Title: PA14_32950 – Amidohydrolase 3 domain-containing protein, Pseudomonas aeruginosa

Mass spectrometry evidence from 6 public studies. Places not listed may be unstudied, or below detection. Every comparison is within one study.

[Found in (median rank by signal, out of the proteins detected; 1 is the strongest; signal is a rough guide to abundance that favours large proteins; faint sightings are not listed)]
  pellicle biofilm; #560 of 1800 (1 study)
  cultured cells; #1000 of 2700 (5 studies, 320 to 1100)

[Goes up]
  Pseudomonas aeruginosa PA14 liquid cultures; 10 h vs 1 h of growth: 1.8x (n=4)

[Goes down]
  Pseudomonas aeruginosa UCBPP-PA14 cells in MOPS minimal medium; nutrient-replete growth vs 48 h nitrogen starvation: 6.5x (n=4)
  Pseudomonas aeruginosa PA14 liquid cultures; 3 h vs 1 h of growth: 1.6x (n=4)